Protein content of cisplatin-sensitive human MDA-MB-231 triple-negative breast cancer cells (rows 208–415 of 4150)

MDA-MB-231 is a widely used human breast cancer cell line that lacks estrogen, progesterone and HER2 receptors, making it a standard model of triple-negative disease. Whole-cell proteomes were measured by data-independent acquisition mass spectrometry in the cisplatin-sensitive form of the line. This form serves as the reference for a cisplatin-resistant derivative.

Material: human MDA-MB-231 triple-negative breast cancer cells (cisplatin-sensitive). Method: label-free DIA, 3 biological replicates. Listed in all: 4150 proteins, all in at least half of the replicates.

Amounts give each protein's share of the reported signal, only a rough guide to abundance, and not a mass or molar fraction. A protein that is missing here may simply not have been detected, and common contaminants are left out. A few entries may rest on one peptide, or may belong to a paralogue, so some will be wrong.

rank,gene,protein id,description,abundance (%)
208,FBL,P22087,rRNA 2'-O-methyltransferase fibrillarin,0.079
209,HNRNPM,P52272,Heterogeneous nuclear ribonucleoprotein M,0.079
210,ANP32B,Q92688,Acidic leucine-rich nuclear phosphoprotein 32 family member B,0.079
211,SARS1,P49591,"Serine--tRNA ligase, cytoplasmic",0.079
212,FKBP3,Q00688,Peptidyl-prolyl cis-trans isomerase FKBP3,0.078
213,GSN,P06396,Gelsolin,0.077
214,SRSF6,Q13247,Serine/arginine-rich splicing factor 6,0.076
215,TUFM,P49411,"Elongation factor Tu, mitochondrial",0.075
216,MDH1,P40925,"Malate dehydrogenase, cytoplasmic",0.075
217,HNRNPH1,P31943,Heterogeneous nuclear ribonucleoprotein H,0.074
218,ATP1A1,P05023,Sodium/potassium-transporting ATPase subunit alpha-1,0.074
219,RPL3,P39023,Large ribosomal subunit protein uL3,0.073
220,RPLP0,P05388,Large ribosomal subunit protein uL10,0.073
221,NARS1,O43776,"Asparagine--tRNA ligase, cytoplasmic",0.073
222,ASNS,P08243,Asparagine synthetase [glutamine-hydrolyzing],0.073
223,TCP1,P17987,T-complex protein 1 subunit alpha,0.072
224,H1-0,P07305,Histone H1.0,0.072
225,PSMB7,Q99436,Proteasome subunit beta type-7,0.071
226,TARS1,P26639,"Threonine--tRNA ligase 1, cytoplasmic",0.071
227,DDOST,P39656,Dolichyl-diphosphooligosaccharide--protein glycosyltransferase 48 kDa subunit,0.07
228,RPS23,P62266,Small ribosomal subunit protein uS12,0.069
229,PSMA5,P28066,Proteasome subunit alpha type-5,0.069
230,GARS1,P41250,Glycine--tRNA ligase,0.069
231,LGALS3,P17931,Galectin-3,0.068
232,VDAC1,P21796,Non-selective voltage-gated ion channel VDAC1,0.068
233,EML5,Q05BV3,Echinoderm microtubule-associated protein-like 5,0.068
234,CALU,O43852,Calumenin,0.067
235,FKBP2,P26885,Peptidyl-prolyl cis-trans isomerase FKBP2,0.067
236,HMGB1,P09429,High mobility group protein B1,0.067
237,TPM3,P06753,Tropomyosin alpha-3 chain,0.067
238,SERPINB6,P35237,Serpin B6,0.067
239,SNCG,O76070,Gamma-synuclein,0.066
240,CNBP,P62633,CCHC-type zinc finger nucleic acid binding protein,0.066
241,EIF2S1,P05198,Eukaryotic translation initiation factor 2 subunit 1,0.066
242,ACTA2,P62736,"Actin, aortic smooth muscle",0.066
243,PSMA4,P25789,Proteasome subunit alpha type-4,0.066
244,GOT1,P17174,"Aspartate aminotransferase, cytoplasmic",0.066
245,STMN2,Q93045,Stathmin-2,0.066
246,CCT6A,P40227,T-complex protein 1 subunit zeta,0.065
247,TMPO,P42167,"Lamina-associated polypeptide 2, isoforms beta/gamma",0.065
248,CLTA,P09496,Clathrin light chain A,0.065
249,RAB11B,Q15907,Ras-related protein Rab-11B,0.065
250,UBA1,P22314,Ubiquitin-like modifier-activating enzyme 1,0.065
251,S100A10,P60903,Protein S100-A10,0.064
252,PSMB1,P20618,Proteasome subunit beta type-1,0.064
253,PHB1,P35232,Prohibitin 1,0.064
254,MAP1A,P78559,Microtubule-associated protein 1A,0.064
255,RANBP1,P43487,Ran-specific GTPase-activating protein,0.063
256,YWHAZ,P63104,14-3-3 protein zeta/delta,0.063
257,PAICS,P22234,Bifunctional phosphoribosylaminoimidazole carboxylase/phosphoribosylaminoimidazole succinocarboxamide synthetase,0.063
258,GNAI2,P04899,Guanine nucleotide-binding protein G(i) subunit alpha-2,0.063
259,KHSRP,Q92945,Far upstream element-binding protein 2,0.062
260,PGD,P52209,"6-phosphogluconate dehydrogenase, decarboxylating",0.062
261,HSPA4,P34932,Heat shock 70 kDa protein 4,0.061
262,ATP5PO,P48047,"ATP synthase peripheral stalk subunit OSCP, mitochondrial",0.061
263,ASL,P04424,Argininosuccinate lyase,0.061
264,FSCN1,Q16658,Fascin,0.061
265,PRDX5,P30044,"Peroxiredoxin-5, mitochondrial",0.061
266,SET,Q01105,Protein SET,0.061
267,SNU13,P55769,NHP2-like protein 1,0.06
268,PDAP1,Q13442,28 kDa heat- and acid-stable phosphoprotein,0.06
269,DHODH,Q02127,"Dihydroorotate dehydrogenase (quinone), mitochondrial",0.06
270,PTBP1,P26599,Polypyrimidine tract-binding protein 1,0.06
271,FH,P07954,"Fumarate hydratase, mitochondrial",0.06
272,RPN1,P04843,Dolichyl-diphosphooligosaccharide--protein glycosyltransferase subunit 1,0.058
273,AHSA1,O95433,Activator of 90 kDa heat shock protein ATPase homolog 1,0.058
274,COPB2,P35606,Coatomer subunit beta',0.058
275,YWHAH,Q04917,14-3-3 protein eta,0.058
276,RPL24,P83731,Large ribosomal subunit protein eL24,0.058
277,PSMA1,P25786,Proteasome subunit alpha type-1,0.058
278,VARS1,P26640,Valine--tRNA ligase,0.058
279,LAP3,P28838,Cytosol aminopeptidase,0.058
280,PRDX3,P30048,"Thioredoxin-dependent peroxide reductase, mitochondrial",0.058
281,LMNB1,P20700,Lamin-B1,0.058
282,DDX3X,O00571,ATP-dependent RNA helicase DDX3X,0.057
283,GANAB,Q14697,Neutral alpha-glucosidase AB,0.057
284,SFPQ,P23246,"Splicing factor, proline- and glutamine-rich",0.057
285,PSMA7,O14818,Proteasome subunit alpha type-7,0.057
286,MYBBP1A,Q9BQG0,Myb-binding protein 1A,0.057
287,SYNCRIP,O60506,Heterogeneous nuclear ribonucleoprotein Q,0.056
288,ST13,P50502,Hsc70-interacting protein,0.056
289,RPL11,P62913,Large ribosomal subunit protein uL5,0.056
290,PSMA6,P60900,Proteasome subunit alpha type-6,0.056
291,IMPDH2,P12268,Inosine-5'-monophosphate dehydrogenase 2,0.056
292,HADHB,P55084,"Trifunctional enzyme subunit beta, mitochondrial",0.056
293,KPNB1,Q14974,Importin subunit beta-1,0.056
294,RPS21,P63220,Small ribosomal subunit protein eS21,0.055
295,FUS,P35637,RNA-binding protein FUS,0.055
296,RPS17,P08708,Small ribosomal subunit protein eS17,0.055
297,CAPG,P40121,Macrophage-capping protein,0.055
298,GNB2,P62879,Guanine nucleotide-binding protein G(I)/G(S)/G(T) subunit beta-2,0.054
299,RAB7A,P51149,Ras-related protein Rab-7a,0.054
300,RPL35,P42766,Large ribosomal subunit protein uL29,0.054
301,PSMC3,P17980,26S proteasome regulatory subunit 6A,0.054
302,PDIA4,P13667,Protein disulfide-isomerase A4,0.054
303,UBE2V2,Q15819,Ubiquitin-conjugating enzyme E2 variant 2,0.054
304,YWHAB,P31946,14-3-3 protein beta/alpha,0.053
305,PARK7,Q99497,Parkinson disease protein 7,0.053
306,ATIC,P31939,Bifunctional purine biosynthesis protein ATIC,0.053
307,CAPZA2,P47755,F-actin-capping protein subunit alpha-2,0.053
308,EIF4B,P23588,Eukaryotic translation initiation factor 4B,0.053
309,EIF2S3,P41091,Eukaryotic translation initiation factor 2 subunit 3,0.052
310,CLTB,P09497,Clathrin light chain B,0.052
311,EWSR1,Q01844,RNA-binding protein EWS,0.052
312,TRIM28,Q13263,Transcription intermediary factor 1-beta,0.052
313,SNRPD3,P62318,Small nuclear ribonucleoprotein Sm D3,0.051
314,IARS1,P41252,"Isoleucine--tRNA ligase, cytoplasmic",0.051
315,ARPC5,O15511,Actin-related protein 2/3 complex subunit 5,0.051
316,CDC42,P60953,Cell division control protein 42 homolog,0.051
317,AKR1B15,C9JRZ8,Aldo-keto reductase family 1 member B15,0.05
318,IDH3A,P50213,"Isocitrate dehydrogenase [NAD] subunit alpha, mitochondrial",0.05
319,BCAT1,P54687,"Branched-chain-amino-acid aminotransferase, cytosolic",0.05
320,OXCT1,P55809,"Succinyl-CoA:3-ketoacid coenzyme A transferase 1, mitochondrial",0.05
321,DLAT,P10515,"Dihydrolipoyllysine-residue acetyltransferase component of pyruvate dehydrogenase complex, mitochondrial",0.05
322,RPL38,P63173,Large ribosomal subunit protein eL38,0.05
323,AHCY,P23526,Adenosylhomocysteinase,0.05
324,UQCRC1,P31930,"Cytochrome b-c1 complex subunit 1, mitochondrial",0.049
325,LARS1,Q9P2J5,"Leucine--tRNA ligase, cytoplasmic",0.049
326,RPN2,P04844,Dolichyl-diphosphooligosaccharide--protein glycosyltransferase subunit 2,0.049
327,SH3BGRL3,Q9H299,SH3 domain-binding glutamic acid-rich-like protein 3,0.049
328,RPL9,P32969,Large ribosomal subunit protein uL6,0.049
329,EPRS1,P07814,Bifunctional glutamate/proline--tRNA ligase,0.049
330,PSMC1,P62191,26S proteasome regulatory subunit 4,0.049
331,CAPZB,P47756,F-actin-capping protein subunit beta,0.049
332,EIF3L,Q9Y262,Eukaryotic translation initiation factor 3 subunit L,0.049
333,RCC2,Q9P258,Protein RCC2,0.048
334,EIF3K,Q9UBQ5,Eukaryotic translation initiation factor 3 subunit K,0.048
335,SERBP1,Q8NC51,SERPINE1 mRNA-binding protein 1,0.048
336,ERH,P84090,Enhancer of rudimentary homolog,0.048
337,MACROH2A1,O75367,Core histone macro-H2A.1,0.048
338,PHB2,Q99623,Prohibitin-2,0.048
339,DLD,P09622,"Dihydrolipoyl dehydrogenase, mitochondrial",0.048
340,PSPH,P78330,Phosphoserine phosphatase,0.048
341,DDX5,P17844,Probable ATP-dependent RNA helicase DDX5,0.048
342,TBCA,O75347,Tubulin-specific chaperone A,0.048
343,RPL34,P49207,Large ribosomal subunit protein eL34,0.048
344,SRSF7,Q16629,Serine/arginine-rich splicing factor 7,0.047
345,U2AF1,Q01081,Splicing factor U2AF 35 kDa subunit,0.047
346,SNRPD2,P62316,Small nuclear ribonucleoprotein Sm D2,0.047
347,NUDC,Q9Y266,Nuclear migration protein nudC,0.046
348,GSTM1,P09488,Glutathione S-transferase Mu 1,0.046
349,CNDP2,Q96KP4,Cytosolic non-specific dipeptidase,0.046
350,ATP5F1E/ATP5F1EP2,P56381,"ATP synthase F(1) complex subunit epsilon, mitochondrial",0.046
351,VDAC2,P45880,Non-selective voltage-gated ion channel VDAC2,0.046
352,DDX39B,Q13838,Spliceosome RNA helicase DDX39B,0.046
353,RBMX,P38159,"RNA-binding motif protein, X chromosome",0.046
354,TIMM13,Q9Y5L4,Mitochondrial import inner membrane translocase subunit Tim13,0.046
355,AP2B1,P63010,AP-2 complex subunit beta,0.045
356,MAPK15,Q8TD08,Mitogen-activated protein kinase 15,0.045
357,SRI,P30626,Sorcin,0.045
358,BUB3,O43684,Mitotic checkpoint protein BUB3,0.045
359,LMAN2,Q12907,Vesicular integral-membrane protein VIP36,0.045
360,SUMO2,P61956,Small ubiquitin-related modifier 2,0.045
361,FLNC,Q14315,Filamin-C,0.045
362,PRPF19,Q9UMS4,Pre-mRNA-processing factor 19,0.045
363,ACTN1,P12814,Alpha-actinin-1,0.045
364,IQGAP1,P46940,Ras GTPase-activating-like protein IQGAP1,0.045
365,DLST,P36957,"Dihydrolipoyllysine-residue succinyltransferase component of 2-oxoglutarate dehydrogenase complex, mitochondrial",0.045
366,UQCRC2,P22695,"Cytochrome b-c1 complex subunit 2, mitochondrial",0.045
367,DAD1,P61803,Dolichyl-diphosphooligosaccharide--protein glycosyltransferase subunit DAD1,0.045
368,G6PD,P11413,Glucose-6-phosphate 1-dehydrogenase,0.045
369,DDX21,Q9NR30,Nucleolar RNA helicase 2,0.044
370,HNRNPAB,Q99729,Heterogeneous nuclear ribonucleoprotein A/B,0.044
371,PTMA,P06454,Prothymosin alpha,0.044
372,GOT2,P00505,"Aspartate aminotransferase, mitochondrial",0.044
373,SKP1,P63208,S-phase kinase-associated protein 1,0.044
374,ATP2A2,P16615,Sarcoplasmic/endoplasmic reticulum calcium ATPase 2,0.044
375,RAP1B,P61224,Ras-related protein Rap-1b,0.044
376,EIF4G1,Q04637,Eukaryotic translation initiation factor 4 gamma 1,0.043
377,FASN,P49327,Fatty acid synthase,0.043
378,STT3A,P46977,Dolichyl-diphosphooligosaccharide--protein glycosyltransferase subunit STT3A,0.043
379,PSMB2,P49721,Proteasome subunit beta type-2,0.043
380,SND1,Q7KZF4,Staphylococcal nuclease domain-containing protein 1,0.043
381,IPO7,O95373,Importin-7,0.043
382,ACP1,P24666,Low molecular weight phosphotyrosine protein phosphatase,0.043
383,NDUFA4,O00483,Cytochrome c oxidase subunit NDUFA4,0.043
384,EIF3A,Q14152,Eukaryotic translation initiation factor 3 subunit A,0.043
385,PPP2R1A,P30153,Serine/threonine-protein phosphatase 2A 65 kDa regulatory subunit A alpha isoform,0.043
386,YARS1,P54577,"Tyrosine--tRNA ligase, cytoplasmic",0.042
387,PSMA3,P25788,Proteasome subunit alpha type-3,0.042
388,ARF4,P18085,ADP-ribosylation factor 4,0.042
389,ADGRL2,O95490,Adhesion G protein-coupled receptor L2,0.042
390,ABCB6,Q9NP58,ATP-binding cassette sub-family B member 6,0.042
391,UAP1L1,Q3KQV9,UDP-N-acetylhexosamine pyrophosphorylase-like protein 1,0.042
392,PPA2,Q9H2U2,"Inorganic pyrophosphatase 2, mitochondrial",0.042
393,LASP1,Q14847,LIM and SH3 domain protein 1,0.041
394,GSTA5,Q7RTV2,Glutathione S-transferase A5,0.041
395,COX5B,P10606,"Cytochrome c oxidase subunit 5B, mitochondrial",0.041
396,INPPL1,O15357,"Phosphatidylinositol 3,4,5-trisphosphate 5-phosphatase 2",0.041
397,FABP4,P15090,"Fatty acid-binding protein, adipocyte",0.041
398,DUT,P33316,"Deoxyuridine 5'-triphosphate nucleotidohydrolase, mitochondrial",0.041
399,FMO4,P31512,Dimethylaniline monooxygenase [N-oxide-forming] 4,0.041
400,EIF4H,Q15056,Eukaryotic translation initiation factor 4H,0.041
401,LYN,P07948,Tyrosine-protein kinase Lyn,0.041
402,PFKP,Q01813,"ATP-dependent 6-phosphofructokinase, platelet type",0.04
403,SUCLG1,P53597,"Succinate--CoA ligase [ADP/GDP-forming] subunit alpha, mitochondrial",0.04
404,DHX9,Q08211,ATP-dependent RNA helicase A,0.04
405,IREB2,P48200,Iron-responsive element-binding protein 2,0.04
406,POR,P16435,NADPH--cytochrome P450 reductase,0.04
407,RPL14,P50914,Large ribosomal subunit protein eL14,0.04
408,LAMP1,P11279,Lysosome-associated membrane glycoprotein 1,0.04
409,GSR,P00390,"Glutathione reductase, mitochondrial",0.04
410,ELAVL1,Q15717,ELAV-like protein 1,0.04
411,PPP1CA,P62136,Serine/threonine-protein phosphatase PP1-alpha catalytic subunit,0.04
412,HNRNPL,P14866,Heterogeneous nuclear ribonucleoprotein L,0.04
413,UBE2D3,P61077,Ubiquitin-conjugating enzyme E2 D3,0.04
414,ADSS2,P30520,Adenylosuccinate synthetase isozyme 2,0.04
415,C4A,P0C0L4,Complement C4-A,0.04